Elongation factor-like 1 (CELE_K10C3.5), Caenorhabditis elegans

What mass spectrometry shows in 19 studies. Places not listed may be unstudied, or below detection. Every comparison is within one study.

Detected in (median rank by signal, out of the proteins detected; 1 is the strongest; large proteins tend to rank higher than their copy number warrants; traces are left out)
* larva: no. 1200 of 3300 (1 study)
* whole animal: no. 1700 of 5000 (3 studies, 1600 to 1800)
* young adult: no. 1900 of 4900 (3 studies, 710 to 2000)
* whole body: no. 1900 of 5100 (5 studies, 190 to 2800)
* embryo: no. 1300 of 1900 (1 study)
* dauer larva: no. 1800 of 3100 (1 study)
* gonad: no. 1800 of 2700 (1 study)
* whole organism: no. 2200 of 4000 (4 studies, 2000 to 2600)

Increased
* day 15 vs day 1 of adulthood, wild type [whole adult C. elegans worms]: 1.6-fold (n=4)
* tif-1A RNAi vs control RNAi at adult day 12 [whole adult Caenorhabditis elegans worms fed E. coli HT115]: 1.7-fold (n=5)
* ncl-1 RNAi vs control RNAi at adult day 2 [whole adult Caenorhabditis elegans worms fed E. coli HT115]: 1.8-fold (n=5)
* ncl-1 RNAi vs control RNAi at adult day 6 [whole adult Caenorhabditis elegans worms fed E. coli HT115]: 2.1-fold (n=5)
* ncl-1 RNAi vs control RNAi at adult day 12 [whole adult Caenorhabditis elegans worms fed E. coli HT115]: 2.4-fold (n=5)

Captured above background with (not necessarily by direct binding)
* Sip1 pull-down vs pre-immune serum control, at 37 °C [antiserum co-immunoprecipitations from lysate of mixed-stage Caenorhabditis elegans worms]: 12-fold (n=3)
* Hsp16.2 pull-down vs pre-immune serum control, at 37 °C [antiserum co-immunoprecipitations from lysate of mixed-stage Caenorhabditis elegans worms]: 12-fold (n=3)